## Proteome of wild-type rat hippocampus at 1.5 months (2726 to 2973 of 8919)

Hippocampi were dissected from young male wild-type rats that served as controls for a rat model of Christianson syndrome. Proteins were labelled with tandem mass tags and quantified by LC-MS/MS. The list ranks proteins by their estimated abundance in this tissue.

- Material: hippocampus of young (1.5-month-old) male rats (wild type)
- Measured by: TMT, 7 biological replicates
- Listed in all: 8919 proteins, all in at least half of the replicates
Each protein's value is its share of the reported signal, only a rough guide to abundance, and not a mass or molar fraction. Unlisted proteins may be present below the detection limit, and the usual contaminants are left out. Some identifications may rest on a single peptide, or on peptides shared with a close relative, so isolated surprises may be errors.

Mctp1 (Multiple C2 and transmembrane domain-containing protein 1) [D4ABL6]: 72 ppm; Hid1 (HID1 domain containing) [D4A0C3]: 72 ppm; Ppp1cc (Serine/threonine-protein phosphatase PP1-gamma catalytic subunit) [P63088]: 72 ppm; Rps21 (Small ribosomal subunit protein eS21) [A0A0G2JXC3]: 72 ppm; Fbl (rRNA 2'-O-methyltransferase fibrillarin) [P22509]: 72 ppm; Creld1 (Protein disulfide isomerase Creld1) [Q4V7F2]: 72 ppm; Fnbp1l (Formin-binding protein 1-like) [Q2HWF0]: 72 ppm; Slc7a14 (Solute carrier family 7, member 14) [A0A0G2K1G8]: 72 ppm; Ddi2 [A0A096MJP9]: 72 ppm; Ythdf3 (YTH domain-containing family protein) [D3ZIY3]: 72 ppm; Phldb1 (Pleckstrin homology-like domain family B member 1) [A0A0G2JV32]: 72 ppm; Dnajb14 (DnaJ homolog subfamily B member 14) [A0A0G2JTM9]: 72 ppm; Pgs1 (CDP-diacylglycerol--glycerol-3-phosphate 3-phosphatidyltransferase) [D4A5W8]: 72 ppm; Epha7 (Ephrin type-A receptor 7) [P54759]: 72 ppm; Wdr45 (WD repeat domain phosphoinositide-interacting protein 4) [A0A140TAA5]: 72 ppm; Scrib (Protein scribble homolog) [D3ZWS0]: 72 ppm; Serpine2 (Serpin family E member 2) [G3V7Z4]: 72 ppm; Inpp5f (Inositol polyphosphate-5-phosphatase F) [D3ZKG7]: 72 ppm; Sec24a (SEC24 homolog A, COPII coat complex component) [D3ZZA8]: 72 ppm; Xpo5 (Exportin-5) [D3ZQE8]: 72 ppm; Ace (Angiotensin-converting enzyme) [P47820]: 72 ppm; Tbcel (Tubulin-specific chaperone cofactor E-like protein) [Q5PQJ7]: 72 ppm; Fryl (FRY like transcription coactivator) [D3ZQY4]: 72 ppm; Sars2 (Serine--tRNA ligase, mitochondrial) [D3ZM09]: 72 ppm; Rab4a (Ras-related protein Rab-4A) [P05714]: 72 ppm; Synpr (Synaptoporin) [A0A0G2K1H2]: 71 ppm; Scn8a (Sodium channel protein type 8 subunit alpha) [O88420]: 71 ppm.
Syngr1 [A0A0G2K3P9]: 71 ppm; Srrm1 (Serine/arginine repetitive matrix protein 1) [B2RYB3]: 71 ppm; Pelo (Protein pelota homolog) [Q5XIP1]: 71 ppm; Iqgap1 [G3V7Q7]: 71 ppm; Txn2 (Thioredoxin, mitochondrial) [P97615]: 71 ppm; Get4 (Sad1 and UNC84 domain containing 1) [F1LXF5]: 71 ppm; Epg5 (Ectopic P-granules 5 autophagy tethering factor) [A0A0G2JZ84]: 71 ppm; Tdrd7 (Tudor domain-containing protein 7) [Q9R1R4]: 71 ppm; Gng5 (Guanine nucleotide-binding protein G(I)/G(S)/G(O) subunit gamma-5) [P63219]: 71 ppm; Pecr (Peroxisomal trans-2-enoyl-CoA reductase) [A0A0G2JVG4]: 71 ppm; Rab39a (small monomeric GTPase) [D3ZZP2]: 71 ppm; Prkaa1 (5'-AMP-activated protein kinase catalytic subunit alpha-1) [P54645]: 71 ppm; Otud6b (ubiquitinyl hydrolase 1) [D3ZGY2]: 71 ppm; Ppp1r1b (Protein phosphatase 1 regulatory subunit 1B) [Q6J4I0]: 71 ppm; Map7 (Microtubule-associated protein 7) [A0A0G2KB52]: 71 ppm; Arvcf (Splicing regulator ARVCF) [B4F7F3]: 71 ppm; Adpgk (ADP-dependent glucokinase) [G3V784]: 71 ppm; Spg7 (Mitochondrial inner membrane m-AAA protease component paraplegin) [Q7TT47]: 71 ppm; Sec24b (SEC24 homolog B, COPII coat complex component) [D3ZW15]: 71 ppm; Nova2 (NOVA alternative splicing regulator 2) [F1M4H5]: 71 ppm; Tbc1d17 [B1H264]: 71 ppm; Slc6a9 (Sodium- and chloride-dependent glycine transporter 1) [P28572]: 71 ppm; Ttc7b [F1LUY5]: 70 ppm; Abhd6 (Monoacylglycerol lipase ABHD6) [Q5XI64]: 70 ppm; Lzic (Protein LZIC) [Q5PQN7]: 70 ppm; Ctsa [Q6AYS3]: 70 ppm; Prune2 (Protein prune homolog 2) [Q5BJR4]: 70 ppm.
Pfdn4 (Prefoldin subunit 4) [M0R5N4]: 70 ppm; Naa35 (N-alpha-acetyltransferase 35, NatC auxiliary subunit) [Q6DKG0]: 70 ppm; Hmgn3 [M0R5I3]: 70 ppm; Cav1 (Caveolin-1) [P41350]: 70 ppm; Gnb4 (Guanine nucleotide-binding protein subunit beta-4) [O35353]: 70 ppm; Mtss2 (MTSS I-BAR domain containing 2) [D4A3S6]: 70 ppm; Vps8 (VPS8 subunit of CORVET complex) [D4A5F7]: 70 ppm; Cpne8 (Copine-8) [B5DEX3]: 70 ppm; Dpp8 [D3ZHQ1]: 70 ppm; Psph (Phosphoserine phosphatase) [Q5M819]: 70 ppm; Zfyve1 (Zinc finger FYVE domain-containing protein 1) [D4A3T4]: 70 ppm; Suox (Sulfite oxidase, mitochondrial) [Q07116]: 69 ppm; Inpp5a (Inositol polyphosphate-5-phosphatase A) [D3ZZX1]: 69 ppm; Tmem33 (Transmembrane protein 33) [Q9Z142]: 69 ppm; Arl2 (ADP-ribosylation factor-like protein 2) [O08697]: 69 ppm; Clic6 (Chloride intracellular channel protein 6) [Q811Q2]: 69 ppm; Pafah1b3 (Platelet-activating factor acetylhydrolase IB subunit alpha1) [O35263]: 69 ppm; Arfgap3 (ADP-ribosylation factor GTPase-activating protein 3) [Q4KLN7]: 69 ppm; Map9 (Microtubule-associated protein 9) [D3ZAG3]: 69 ppm; Lztfl1 (Leucine zipper transcription factor-like protein 1) [Q562C6]: 69 ppm; Tomm5 [A0A1B0GWY3]: 69 ppm; Kif5a (Kinesin family member 5A) [A0A0G2K0Q2]: 69 ppm; Smu1 (WD40 repeat-containing protein SMU1) [Q99M63]: 69 ppm; Tmem11 (Transmembrane protein 11, mitochondrial) [B0BN86]: 69 ppm; Sez6l (Seizure 6-like protein) [D4AD89]: 69 ppm; Emc8 (ER membrane protein complex subunit 8) [Q5FVL2]: 69 ppm; Son (Protein SON) [F1MAQ7]: 69 ppm.
Vps25 (Vacuolar protein-sorting-associated protein 25) [P0C0A1]: 69 ppm; Pdlim4 (PDZ and LIM domain protein 4) [M0R4H5]: 68 ppm; Scyl1 (N-terminal kinase-like protein) [Q5M9F8]: 68 ppm; Ptn (Pleiotrophin) [P63090]: 68 ppm; Pycr2 (Pyrroline-5-carboxylate reductase 2) [Q6AY23]: 68 ppm; Actl6b (Actin-like protein 6B) [P86173]: 68 ppm; Krt18 (Keratin, type I cytoskeletal 18) [Q5BJY9]: 68 ppm; Wdfy1 (WD repeat and FYVE domain-containing protein 1) [A0A0G2K3L8]: 68 ppm; S100a1 (Protein S100-A1) [P35467]: 68 ppm; Vwa8 (von Willebrand factor A domain-containing protein 8) [A0A0G2K3W1]: 68 ppm; Magi3 (Membrane-associated guanylate kinase, WW and PDZ domain-containing protein 3) [Q9JK71]: 68 ppm; Ppp1r1a (Protein phosphatase 1 regulatory subunit 1A) [P19103]: 68 ppm; Rab33a (small monomeric GTPase) [D3ZCU8]: 68 ppm; Slc25a24 (Mitochondrial adenyl nucleotide antiporter SLC25A24) [B1WC67]: 68 ppm; Clcn6 (Chloride channel protein) [D4A3H5]: 68 ppm; Ccdc25 (Coiled-coil domain-containing protein 25) [D4AAU6]: 68 ppm; Abhd14b (Putative protein-lysine deacylase ABHD14B) [Q6DGG1]: 68 ppm; Gde1 (Glycerophosphodiester phosphodiesterase 1) [Q9JL55]: 68 ppm; Uap1l1 (UDP-N-acetylhexosamine pyrophosphorylase-like protein 1) [B5DEH4]: 68 ppm; Bnip1 (Vesicle transport protein SEC20) [Q8VHI8]: 68 ppm; Matk (Megakaryocyte-associated tyrosine-protein kinase) [P41243]: 68 ppm; Arsa (Arylsulfatase A) [Q32KK2]: 68 ppm; Nacad (NAC alpha domain containing) [F1M6E5]: 68 ppm; Carm1 (Histone-arginine methyltransferase CARM1) [Q4AE70]: 67 ppm; Snap29 (Synaptosomal-associated protein 29) [Q9JI56]: 67 ppm; Hmgb3 (High mobility group protein B3) [B0BN99]: 67 ppm; Dennd5a (DENN domain-containing protein 5A) [G3V7Q0]: 67 ppm.
Stim1 (Stromal interaction molecule 1) [A0A0G2K5C8]: 67 ppm; Brox (BRO1 domain-containing protein BROX) [Q4V8K5]: 67 ppm; Spock2 (SPARC/osteonectin, cwcv and kazal like domains proteoglycan 2) [A0A0G2K946]: 67 ppm; Abcf3 (ATP-binding cassette sub-family F member 3) [Q66H39]: 67 ppm; Clptm1 [B2RYF6]: 67 ppm; Srsf6 (Serine/arginine-rich splicing factor 6) [G3V6S8]: 67 ppm; Taok2 (Serine/threonine-protein kinase TAO2) [F1LSD5]: 67 ppm; Rab8a (Ras-related protein Rab-8A) [P35280]: 67 ppm; Armc8 (Armadillo repeat-containing protein 8) [F1M943]: 67 ppm; Ddx23 (RNA helicase) [G3V9M1]: 67 ppm; Bcar1 (Breast cancer anti-estrogen resistance protein 1) [F1LVA8]: 67 ppm; Glrx2 (Glutaredoxin-2, mitochondrial) [Q6AXW1]: 67 ppm; Gpc4 (Glypican 4) [Q642B0]: 67 ppm; Ubxn1 (UBX domain-containing protein 1) [Q499N6]: 67 ppm; Slc25a31 (ADP/ATP translocase) [D3ZB81]: 67 ppm; Trappc14 (Trafficking protein particle complex subunit 14) [A0A0G2KAX2]: 67 ppm; Emc2 (ER membrane protein complex subunit 2) [B0BNG0]: 67 ppm; Coa3 (Cytochrome c oxidase assembly factor 3) [D3Z9I1]: 67 ppm; Wdr41 [F7ETI3]: 66 ppm; Dgka (Diacylglycerol kinase alpha) [P51556]: 66 ppm; Ranbp6 (Ran-binding protein 6) [D4A634]: 66 ppm; Nucb2 (Nucleobindin-2) [Q9JI85]: 66 ppm; Xrn2 (5'-3' exoribonuclease) [D4A914]: 66 ppm; Mavs (Mitochondrial antiviral-signaling protein) [Q66HG9]: 66 ppm; Dnajc10 (DnaJ homolog subfamily C member 10) [Q498R3]: 66 ppm; Scpep1 (Retinoid-inducible serine carboxypeptidase) [Q920A6]: 66 ppm; Daam2 (Dishevelled associated activator of morphogenesis 2) [A0A0G2K988]: 66 ppm.
Rmnd1 (Required for meiotic nuclear division 1 homolog) [E9PU34]: 66 ppm; Pcdh10 (Protocadherin 10) [F1M6B6]: 66 ppm; Amer2 (APC membrane recruitment protein 2) [A0A0G2JWK6]: 66 ppm; Als2 (Alsin) [P0C5Y8]: 66 ppm; Tacc1 (Transforming, acidic coiled-coil containing protein 1) [A0A0G2K9K2]: 66 ppm; Stx16 (Syntaxin 16) [A0A0G2K528]: 66 ppm; Krt8 (Keratin, type II cytoskeletal 8) [Q10758]: 66 ppm; Vwa5a (von Willebrand factor A domain containing 5A) [A0A0H2UH90]: 66 ppm; Dip2a (Disco-interacting protein 2 homolog A) [F1LZ43]: 66 ppm; Isca2 (Iron-sulfur cluster assembly 2) [D4A4L5]: 66 ppm; Epha5 (receptor protein-tyrosine kinase) [D3ZBZ7]: 66 ppm; Ano10 (Anoctamin) [D3ZF54]: 66 ppm; Pdxdc1 (Pyridoxal-dependent decarboxylase domain-containing protein 1) [G3V6B0]: 66 ppm; Ndufaf4 (NADH dehydrogenase [ubiquinone] 1 alpha subcomplex assembly factor 4) [Q9NQR8]: 66 ppm; Nudcd1 [F7F163]: 65 ppm; C1h11orf58 (Small acidic protein) [G3V8R0]: 65 ppm; Vps41 (Vacuolar protein sorting-associated protein 41 homolog) [D3ZVH6]: 65 ppm; Ptpre (Receptor-type tyrosine-protein phosphatase epsilon) [B2GV87]: 65 ppm; Vps28 (Vacuolar protein sorting-associated protein 28 homolog) [B5DEN9]: 65 ppm; Ube2z (Ubiquitin-conjugating enzyme E2 Z) [Q3B7D1]: 65 ppm; Cenpv (Centromere protein V) [D4A9A3]: 65 ppm; Speg (Striated muscle-specific serine/threonine-protein kinase) [Q63638]: 65 ppm; Tbc1d15 (TBC1 domain family, member 15) [F7EZ89]: 65 ppm; Ppp2ca (Serine/threonine-protein phosphatase 2A catalytic subunit alpha isoform) [P63331]: 65 ppm; Ccdc136 (Coiled-coil domain containing 136) [D4AAR7]: 65 ppm; Diablo (Diablo IAP-binding mitochondrial protein) [Q5RK17]: 65 ppm; Prkra (Interferon-inducible double-stranded RNA-dependent protein kinase activator A) [G3V7J2]: 65 ppm.
Kpna6 (Importin subunit alpha) [A0A0G2JZS1]: 65 ppm; Apip (Methylthioribulose-1-phosphate dehydratase) [D3ZUI1]: 65 ppm; Reln (Reelin) [F1LM29]: 65 ppm; Washc4 (WASH complex subunit 4) [D4A7I6]: 65 ppm; Col6a1 (Collagen alpha-1(VI) chain) [D3ZUL3]: 65 ppm; Glrx (Glutaredoxin-1) [Q9ESH6]: 65 ppm; Mt-nd1 (NADH-ubiquinone oxidoreductase chain 1) [P03889]: 65 ppm; Stk38l (non-specific serine/threonine protein kinase) [A4GW50]: 65 ppm; Sms (Spermine synthase) [Q3MIE9]: 65 ppm; Rab11fip2 (Rab11 family-interacting protein 2) [D3ZD48]: 65 ppm; Hccs (Holocytochrome c-type synthase) [D3ZL85]: 65 ppm; Spcs2 (Signal peptidase complex subunit 2) [D3ZD11]: 65 ppm; Ppp2r2d (Serine/threonine-protein phosphatase 2A 55 kDa regulatory subunit B) [A0A0G2JSQ0]: 64 ppm; Tubgcp3 (Tubulin gamma complex component 3) [A0A0G2JUU7]: 64 ppm; Cpsf7 (Cleavage and polyadenylation specificity factor subunit 7) [Q5XI29]: 64 ppm; Jakmip3 (Janus kinase and microtubule interacting protein 3) [D3ZXX4]: 64 ppm; Hdac11 (Histone deacetylase 11) [B2GUW3]: 64 ppm; Nenf (Neudesin) [Q6IUR5]: 64 ppm; Bsdc1 (BSD domain containing 1) [D4A3M7]: 64 ppm; Gdpd1 (Glycerophosphodiester phosphodiesterase domain containing 1) [A0A0G2K080]: 64 ppm; Spart (Spartin) [E9PT90]: 64 ppm; Dcakd (Dephospho-CoA kinase domain-containing protein) [Q6AY55]: 64 ppm; Ndufa3-ps3 (NADH dehydrogenase [ubiquinone] 1 alpha subcomplex subunit 3) [M0RB63]: 64 ppm; Ankmy2 (Ankyrin repeat and MYND domain-containing protein 2) [A0A0G2K8N6]: 64 ppm; Cygb (Cytoglobin) [Q921A4]: 64 ppm; Akt1 (RAC-alpha serine/threonine-protein kinase) [P47196]: 64 ppm; Pyroxd2 (Pyridine nucleotide-disulfide oxidoreductase domain-containing protein 2) [Q68FT3]: 64 ppm.
Sec61b [B2RZD1]: 64 ppm; Tns3 (Tensin 3) [F1LN91]: 64 ppm; Rilpl1 (RILP-like protein 1) [A0A0G2K2U5]: 64 ppm; Ik (Protein Red) [Q66HG8]: 64 ppm; Acot11 (Acyl-coenzyme A thioesterase 11) [F1LX28]: 64 ppm; Ccdc91 (Coiled-coil domain-containing protein 91) [Q6AY97]: 64 ppm; Arl8b (ADP-ribosylation factor-like protein 8B) [Q66HA6]: 64 ppm; Mrps28 [A0A0G2K8L9]: 64 ppm; Nrp1 (Neuropilin-1) [Q9QWJ9]: 63 ppm; Plcb4 (1-phosphatidylinositol 4,5-bisphosphate phosphodiesterase) [D4A8C5]: 63 ppm; Apoa4 (Apolipoprotein A-IV) [P02651]: 63 ppm; Clec2l (C-type lectin domain family 2 member L) [Q0ZCA7]: 63 ppm; Sec11a (Signal peptidase complex catalytic subunit SEC11A) [P42667]: 63 ppm; Faim2 (Protein lifeguard 2) [O88407]: 63 ppm; Ptpn9 (Tyrosine-protein phosphatase non-receptor type 9) [A0A0G2K6A2]: 63 ppm; Wdr77 (Methylosome protein WDR77) [Q4QR85]: 63 ppm; Gabrb1 (Gamma-aminobutyric acid receptor subunit beta-1) [P15431]: 63 ppm; Nfu1 (NFU1 iron-sulfur cluster scaffold homolog, mitochondrial) [D3ZA85]: 63 ppm; Usp19 (ubiquitinyl hydrolase 1) [A0A0G2JVN4]: 63 ppm; Clpx (ATP-dependent clpX-like chaperone, mitochondrial) [Q5U2U0]: 63 ppm; Rps6ka1 (Ribosomal protein S6 kinase) [F1LXV0]: 63 ppm; Sema4d (Semaphorin 4D) [D3ZYR4]: 63 ppm; Rpl36a (Large ribosomal subunit protein eL42) [P83883]: 63 ppm; Supt6h (SPT6 homolog, histone chaperone and transcription elongation factor) [F1LR36]: 63 ppm; Slc7a11 [D4ADU2]: 63 ppm; Tsnax (Translin-associated protein X) [Q9JHB5]: 63 ppm; Anpep (Aminopeptidase N) [P15684]: 63 ppm.
Arglu1 (Arginine and glutamate-rich protein 1) [Q5BJT0]: 63 ppm; Cox7b (Cytochrome c oxidase subunit 7B, mitochondrial) [P80431]: 63 ppm; C1qtnf4 [F7EUJ8]: 63 ppm; Eif1ax (Eukaryotic translation initiation factor 4C) [B5DF60]: 63 ppm; Plekhg5 (Pleckstrin homology and RhoGEF domain containing G5) [A0A0G2K1M4]: 63 ppm; Ddhd1 (DDHD domain containing 1) [Q3ZAU5]: 63 ppm; Cbln1 (Cerebellin-1) [P63182]: 63 ppm; Agt (Angiotensinogen) [P01015]: 63 ppm; Fahd1 (Oxaloacetate tautomerase FAHD1, mitochondrial) [Q6AYQ8]: 63 ppm; Rab15 (Ras-related protein Rab-15) [P35289]: 63 ppm; Cd44 (CD44 antigen) [D3ZGF1]: 63 ppm; Tsfm (Elongation factor Ts, mitochondrial) [Q9QYU2]: 63 ppm; Cert1 (Ceramide transfer protein) [D4ACN6]: 63 ppm; Pam16 (Presequence translocase associated motor 16) [D3ZZV1]: 63 ppm; Ppcs (Phosphopantothenate--cysteine ligase) [D4A6X7]: 62 ppm; Akap10 (A-kinase anchoring protein 10) [F1LNB3]: 62 ppm; Arid1a (AT-rich interaction domain 1A) [D4A3E3]: 62 ppm; Trappc2l (Trafficking protein particle complex subunit 2-like protein) [B2RYU6]: 62 ppm; Syt5 (Synaptotagmin-5) [P47861]: 62 ppm; Elmo1 (Engulfment and cell motility 1) [G8CYZ7]: 62 ppm; Sephs1 (Selenide, water dikinase 1) [D3ZFY0]: 62 ppm; Pum2 (Pumilio RNA-binding family member 2) [D3ZQL8]: 62 ppm; Btf3 (Transcription factor BTF3) [Q5U3Y8]: 62 ppm; Lysmd1 (LysM and putative peptidoglycan-binding domain-containing protein 1) [Q5HZA4]: 62 ppm; Magohb (Mago homolog B, exon junction complex subunit) [F1M0X6]: 62 ppm; Mtmr9 [Q5XIN4]: 62 ppm; Dhx36 (ATP-dependent DNA/RNA helicase DHX36) [D4A2Z8]: 62 ppm.
Dguok (Deoxyguanosine kinase) [A0A0G2K478]: 62 ppm; Vti1a (Vesicle transport through interaction with t-SNAREs homolog 1A) [F1M938]: 62 ppm; Dennd10 (DENN domain containing 10) [F1LNS2]: 62 ppm; Hmga1 (High mobility group protein HMG-I/HMG-Y) [Q8K585]: 62 ppm; Cnpy3 (Protein canopy homolog 3) [G3V828]: 62 ppm.